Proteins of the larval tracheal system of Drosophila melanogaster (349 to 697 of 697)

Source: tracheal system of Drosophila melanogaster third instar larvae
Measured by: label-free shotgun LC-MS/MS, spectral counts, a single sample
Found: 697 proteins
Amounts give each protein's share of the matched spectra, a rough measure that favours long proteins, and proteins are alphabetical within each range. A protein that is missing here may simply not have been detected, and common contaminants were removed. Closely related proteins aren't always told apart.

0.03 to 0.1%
gene	description
128up	Guanylate binding protein 128up
26-29-p	26-29kD-proteinase
Acsf2	Medium-chain acyl-CoA ligase ACSF2, mitochondrial
Acsl	Acyl-CoA synthetase long-chain, isoform J
ade5	Ade5, isoform B
Adgf-C	Adenosine deaminase-related growth factor C
AGO2	Protein argonaute-2
Ahcy	Adenosylhomocysteinase
AIMP1	AaRS-interacting multifunctional protein 1
Ak2	Adenylate kinase 2
Akap200	A kinase anchor protein 200, isoform D
AlaRS	Alanine--tRNA ligase, cytoplasmic
alpha-Cat	Catenin alpha
alpha-Est7	Carboxylic ester hydrolase
alpha-PheRS	Phenylalanine--tRNA ligase alpha subunit
Ank	Ankyrin, isoform B
anon-WO0118547.260	CG1275, isoform D
AnxB11	Annexin B11
Aos1	Activator of SUMO 1
ApepP	Xaa-Pro aminopeptidase ApepP
Ar1	Aldo-keto reductase 1B
Ar3	BcDNA.GH10614
Ar5	LD24679p
ArgRS	Probable arginine--tRNA ligase, cytoplasmic
Arp1	Actin-related protein 1
Arp3	Actin-related protein 3
AsnRS	Asparaginyl-tRNA synthetase, isoform A
AspRS	Aspartyl-tRNA synthetase, isoform A
ATPsynB	ATP synthase subunit b, mitochondrial
ATPsyndelta	ATP synthase, delta subunit, isoform A
ATPsynF	Putative ATP synthase subunit f, mitochondrial
ATPsynG	ATP synthase, isoform A
bai	Transmembrane emp24 domain-containing protein bai
BcDNA:RE26528	RE26528p
BEST:CK00496	Uncharacterized protein, isoform A
BEST:CK01296	CG5885, isoform A
beta'COP	Coatomer subunit beta'
betaCOP	Coatomer subunit beta
Bsg	Basigin, isoform G
Caf1-55	Chromatin assembly factor 1, p55 subunit, isoform B
Cand1	Cullin-associated and neddylation-dissociated 1, isoform B
capt	Adenylyl cyclase-associated protein
CBP	Sarcoplasmic calcium-binding protein, isoform B
Ccp84Ab	Ccp84Ab
CCT5	T-complex chaperonin 5, isoform B
CCT6	Chaperonin containing TCP1 subunit 6
CD98hc	CD98 heavy chain, isoform D
Cdc42	Cdc42 homolog
CG10602	Leukotriene A(4) hydrolase
CG10616-RA	FI03659p
CG11688	Aminopeptidase
CG11857	Uncharacterized protein, isoform C
CG17127	Uncharacterized protein, isoform A
CG17549	Uncharacterized protein, isoform B
CG2004	CG2004, isoform A
CG2016	CG2016, isoform E
CG2118	CG2118, isoform B
CG3011	Serine hydroxymethyltransferase
CG30122	Uncharacterized protein, isoform B
CG31075	Uncharacterized protein, isoform A
CG32694	Uncharacterized protein, isoform F
CG3566	CG3566, isoform B
CG42389	Miles to go, isoform E
CG42749	Uncharacterized protein, isoform C
CG4572-RC	Carboxypeptidase
CG4598	CG4598, isoform A
CG4972-RA	Nicalin
CG5028-RC	CG5028, isoform C
CG5174	CG5174, isoform N
CG5482	Peptidylprolyl isomerase
CG5554	CG5554, isoform B
CG6398	CG6398, isoform A
CG6439	CG6439, isoform A
CG8306	Putative fatty acyl-CoA reductase CG8306
CG8839	CG8839, isoform A
CG8927-RB	CG8927, isoform B
CG8963	CG8963, isoform E
CG9331	CG9331, isoform B
CG9338	UPAR/Ly6 domain-containing protein CG9338
CG9812	CG9812, isoform B
CG9911	CG9911, isoform C
chic	Profilin
CHOp24	CHOp24, isoform A
Cht6	Cht6, isoform C
Clic	Chloride intracellular channel Clic
Cndp2	Carnosine dipeptidase 2, isoform A
Cnx99A	Calnexin 99A, isoform A
COX4	Cytochrome c oxidase subunit 4, isoform A
cpa	F-actin-capping protein subunit alpha
cpb	Capping protein beta, isoform B
Cpr31A	Cuticular protein 31A
Cpr47Ec	Cuticular protein 47Ec
Cpr66D	Cuticular protein 66D
Cpr97Eb	Cuticular protein 97Eb
CRAT	Carnitine O-Acetyl-Transferase, isoform E
CT23878	LD30178p
CtBP	C-terminal binding protein, isoform J
CtsB1	Cathepsin B1, isoform A
Cyp9c1	Cytochrome P450 9c1
Cyp9f2	Probable cytochrome P450 9f2
cype	Cyclope, isoform A
Cyt-c1	Cytochrome c1, isoform A
D2hgdh	CG3835, isoform A
DCTN1-p150	Dynactin subunit 1
DCTN2-p50	Dynactin subunit 2
deltaCOP	Coatomer subunit delta
Dhpr	Dihydropteridine reductase
Dic1	BcDNA.GH02431
Dlic	Dynein light intermediate chain, isoform B
Dmel\CG10359	Uncharacterized protein, isoform E
Dmel\CG10898	LD28119p
Dmel\CG12171	RE01652p
Dmel\CG1236	Glyoxylate reductase/hydroxypyruvate reductase
Dmel\CG13047	Cuticle protein 16.5
Dmel\CG13887	Endoplasmic reticulum transmembrane protein
Dmel\CG14095	Uncharacterized protein
Dmel\CG17514	Lethal (3) 80Fj, isoform A
Dmel\CG17593	PAT complex subunit CCDC47
Dmel\CG2233	GH20802p
Dmel\CG32564	LD43171p
Dmel\CG4729	CG4729, isoform E
Dmel\CG5355	Prolyl endopeptidase
Dmel\CG5510	RE50040p
Dmel\CG6028	GH23390p
Dmel\CG6055	RE43931p
Dmel\CG7900	Amidase domain-containing protein
Dmel\CG9372	Phenoloxidase-activating factor 2
dpy	Dumpy, isoform J
Dref	DNA replication-related element factor, isoform A
E2QCP0	
Eb1	Eb1, isoform F
eca	Transmembrane emp24 domain-containing protein eca
eEF1delta	Probable elongation factor 1-delta
eEF5	Eukaryotic translation initiation factor 5A
eIF2alpha	Eukaryotic translation initiation factor 2alpha, isoform B
eIF2beta	Eukaryotic translation initiation factor 2 subunit 2
eIF3f1	Eukaryotic translation initiation factor 3 subunit F-1
eIF3l	Eukaryotic translation initiation factor 3 subunit L
eIF4H1	RNA-binding protein 2, isoform D
Eip55E	Eip55E, isoform A
emb	Embargoed, isoform B
EMC1	ER membrane protein complex 1, isoform C
EMC2A	ER membrane protein complex subunit 2
ens	Ensconsin, isoform H
eRF3	Ef1alpha-like factor, isoform C
fabp	Fatty acid bindin protein, isoform B
Fas1	Fasciclin 1, isoform G
Fer1HCH	Ferritin
Fim	FI19014p1
Fkbp39	39 kDa FK506-binding nuclear protein
Flo2	Flotillin 2, isoform K
Fmr1	Fmr1, isoform G
fon	Fondue, isoform B
Fs(2)Ket	Female sterile (2) ketel, isoform B
gammaCOP	Coatomer subunit gamma
Gapdh1	Glyceraldehyde-3-phosphate dehydrogenase 1
GC1	Glutamate carrier 1, isoform A
GCS2beta	Glucosidase 2 beta subunit, isoform A
Gel	Gelsolin, isoform J
gfzf	GST-containing FLYWCH zinc-finger protein
glo	AT27789p
glob1	GEO09476p1
GluProRS	Bifunctional glutamate/proline--tRNA ligase
GlyP	Alpha-1,4 glucan phosphorylase
GlyRS	Glycine--tRNA ligase
grsm	Granny smith, isoform F
GstE11	Glutathione S transferase E11, isoform A
GstE12	Glutathione S transferase E12, isoform A
GstS1	Glutathione S transferase S1, isoform D
GstT1	Glutathione S transferase T1
GstT4	GH16740p
Hacl	2-hydroxyacyl-CoA lyase
Hibadh	3-hydroxyisobutyrate dehydrogenase, mitochondrial
His1:CG33861	Histone H1
His2A:CG33859	Histone H2A
hoip	Hoi-polloi, isoform B
Hsp27	Heat shock protein 27, isoform B
Idgf1	Chitinase-like protein Idgf1
Idgf2	Imaginal disc growth factor 2, isoform B
IMP	Inositol-1-monophosphatase
IRSp53	IRSp53, isoform E
Jafrac1	Thioredoxin peroxidase 1, isoform C
jbug	Jitterbug, isoform M
Jhbp7	Juvenile hormone binding protein 7
Jheh2	Epoxide hydrolase
Jheh3	Epoxide hydrolase
Jwa	PRA1 family protein
Kap-alpha3	Importin subunit alpha
Khc	Kinesin heavy chain
kra	Protein krasavietz
l(1)G0320	Translocon-associated protein subunit alpha
l(1)G0334	Pyruvate dehydrogenase E1 component subunit alpha
l(2)gl	Lethal (2) giant larvae, isoform G
La	La protein homolog
Lac	Lachesin
LanB1	Laminin subunit beta-1
LeuRS	leucine--tRNA ligase
LysRS	Lysine--tRNA ligase
mahe	RNA helicase
Marc	FI02892p
Mccc2	Probable methylcrotonoyl-CoA carboxylase beta chain, mitochondrial
Mdh1	Malate dehydrogenase
me31B	ATP-dependent RNA helicase me31b
Mecr	Enoyl-[acyl-carrier-protein] reductase, mitochondrial
mEFTu1	Elongation factor Tu
Mitofilin	MICOS complex subunit MIC60
Mlc-c	Myosin light chain cytoplasmic, isoform B
Mmp1	Matrix metalloproteinase 1, isoform E
mor	Moira, isoform B
MRP	Multidrug-Resistance like protein 1, isoform R
msk	D-Importin 7/RanBP7
mt:CoII	Cytochrome c oxidase subunit 2
Mtch	LD43650p
Mtor	Megator, isoform B
mts	Serine/threonine-protein phosphatase
mtSSB	Single-stranded DNA-binding protein, mitochondrial
muc	CG5261, isoform A
Myo10A	Myosin 10A, isoform D
Myo31DF	Unconventional myosin ID
Myo61F	Unconventional myosin IC
Nacalpha	Nascent polypeptide associated complex protein alpha subunit, isoform D
nahoda	Nahoda, isoform C
Nap1	LD21576p
ND-30	NADH dehydrogenase [ubiquinone] iron-sulfur protein 3, mitochondrial
ND-42	NADH dehydrogenase [ubiquinone] 1 alpha subcomplex subunit 10, mitochondrial
ND-49	Complex I-49kD
ND-51	NADH dehydrogenase [ubiquinone] flavoprotein 1, mitochondrial
ND-B17	GM23292p
Nipsnap	Nipsnap, isoform F
Nlp	Nucleoplasmin, isoform B
Non1	Nucleolar GTP-binding protein 1
Nop56	Nucleolar protein 56
Nop60B	Nucleolar protein at 60B, isoform C
nrv1	FI04125p
nrv2	IP16413p
Ntf-2	NTF2-related export protein
Nup358	E3 SUMO-protein ligase RanBP2
Nurf-38	Nucleosome remodeling factor-38kD, isoform B
Ostgamma	GH11935p
P58IPK	LD25575p
Past1	EH domain containing protein
Pdcd4	Programmed cell death protein 4
pdgy	Luciferin 4-monooxygenase
Pdhb	Pyruvate dehydrogenase E1 component subunit beta, mitochondrial
Pep	Protein on ecdysone puffs, isoform D
PeriA	LD20793p
Pgd	6-phosphogluconate dehydrogenase, decarboxylating
Pgk	Phosphoglycerate kinase
Phgdh	GH03305p
PHGPx	Glutathione peroxidase
Piezo	Piezo-type mechanosensitive ion channel component
Pp1alpha-96A	Serine/threonine-protein phosphatase
Prm	FI03688p
Prosalpha2	Proteasome subunit alpha type-2
Prosalpha3	Proteasome subunit alpha type-4
Prosalpha4	Proteasome subunit alpha type-7-1
Prosalpha5	Proteasome subunit alpha type-5
Prosbeta2	Proteasome subunit beta type
Prosbeta4	Proteasome subunit beta type
Prosbeta6	Proteasome subunit beta type-1
Prosbeta7	Proteasome subunit beta type-4
Prp19	Pre-mRNA-processing factor 19
Prp8	Pre-mRNA processing factor 8
prtp	Thioredoxin domain-containing protein 5 homolog
Prx3	Thioredoxin-dependent peroxide reductase, mitochondrial
pzg	LD15904p
qsm	GH08941p
Rab2	Ras-related protein Rab-2
Rac1	Rac1, isoform B
Ran	GTP-binding nuclear protein
RanGAP	Ran GTPase activating protein, isoform B
Ras64B	Ras-like protein 2
Ras85D	Ras-like protein 1
Rcc1	Regulator of chromosome condensation
Ref1	LD24793p
REG	LD45860p
regucalcin	Regucalcin homologue
Rho1	Ras-like GTP-binding protein Rho1
rin	AT27578p
Rop	Ras opposite, isoform B
RpL11	Ribosomal protein L11, isoform B
RpL17	Ribosomal protein L17, isoform E
RpL19	Large ribosomal subunit protein eL19
RpL21	Large ribosomal subunit protein eL21
RpL27	60S ribosomal protein L27
RpL31	Large ribosomal subunit protein eL31
RpL35A	Large ribosomal subunit protein eL33
RpL36	60S ribosomal protein L36
RpL37A	GEO09637p1
RpLP1	Ribosomal protein LP1, isoform B
Rpn10	Regulatory particle non-ATPase 10, isoform B
Rpn12	26S proteasome regulatory complex subunit p30
Rpn13	Proteasomal ubiquitin receptor ADRM1 homolog
Rpn3	Regulatory particle non-ATPase 3, isoform B
Rpn5	GH11341p
RpS20	Small ribosomal subunit protein uS10
RpS24	40S ribosomal protein S24
RpS27	40S ribosomal protein S27
RpS5a	Ribosomal protein S5a, isoform B
Rpt2	Regulatory particle triple-A ATPase 2, isoform B
Sccpdh2	RH49330p
ScpX	Sterol carrier protein 2
sea	Citrate transport protein
Sec22	Sec22 ortholog, isoform B
Sec23	Sec23 ortholog, isoform E
Sec31	Sec31 ortholog, isoform C
Sec61beta	Protein transport protein Sec61 subunit beta
Sec63	RE14391p
SerRS	serine--tRNA ligase
slgA	Sluggish A, isoform F
SmD2	Probable small nuclear ribonucleoprotein Sm D2
SmE	Probable small nuclear ribonucleoprotein E
Sod1	Superoxide dismutase [Cu-Zn]
Sod2	Superoxide dismutase
Spn28Dc	Serine protease inhibitor 28Dc
Spn77Ba	Serine protease inhibitor 77Ba
Sps1	Inactive selenide, water dikinase-like protein
Srp72	Signal recognition particle subunit SRP72
SrpRalpha	Signal recognition particle receptor subunit alpha homolog
SrpRbeta	Signal recognition particle receptor subunit beta
SsRbeta	Translocon-associated protein subunit beta
ste24a	CAAX prenyl protease
Stt3B	Oligosaccharyl transferase 3
Syp	Syncrip, isoform R
Tapdelta	Translocon-associated protein subunit delta
Tep4	Thioester-containing protein 4, isoform B
ThrRS	Threonyl-tRNA synthetase, isoform B
Tom40	Translocase of outer membrane 40, isoform C
Top2	DNA topoisomerase 2
Torsin	CG3024
TRAM	Translocating chain-associated membrane protein
Trap1	Heat shock protein 75 kDa, mitochondrial
Tsp42Ee	Tetraspanin
Tspo	GH02075p
twr	Signal peptidase complex catalytic subunit SEC11
Txl	AT08565p
TyrRS	Tyrosine--tRNA ligase
udt	LD32918p
uex	Unextended protein
Unc-115a	Unc-115a, isoform H
Usp14	Ubiquitin carboxyl-terminal hydrolase
Vajk2	RH04334p
Vajk3	HL02234p
Vha16-1	V-type proton ATPase 16 kDa proteolipid subunit c
wat	Fatty acyl-CoA reductase wat
whd	carnitine O-palmitoyltransferase
yellow-b	Protein yellow
yps	Ypsilon schachtel, isoform B
zormin	Zormin, isoform I